**Ras-related protein Rab6 isoform X1 (409004), Apis mellifera [A0A7M7GNS0]**

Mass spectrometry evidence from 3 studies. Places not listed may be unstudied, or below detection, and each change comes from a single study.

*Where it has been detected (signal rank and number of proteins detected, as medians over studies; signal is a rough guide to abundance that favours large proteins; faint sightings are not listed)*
- venom  rank 150 of 450 (1 study)
- sperm  rank 520 of 3400 (1 study)
- whole body  rank 540 of 1700 (1 study)